Schizosaccharomyces pombe set10 (Ribosomal lysine N-methyltransferase set10)

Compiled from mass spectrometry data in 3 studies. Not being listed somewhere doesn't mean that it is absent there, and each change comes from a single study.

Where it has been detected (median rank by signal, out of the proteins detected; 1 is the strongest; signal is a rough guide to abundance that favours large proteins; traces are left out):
- cultured cells; rank 2500 of 3600 (1 study)

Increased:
- phosphate starvation for 12 h vs phosphate-replete medium — culture medium of Schizosaccharomyces pombe cells grown in defined synthetic medium for 12 h — 2.5× (n=3)

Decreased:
- phosphate-free medium for 24 h vs before starvation — Schizosaccharomyces pombe whole-cell lysates — 1.3×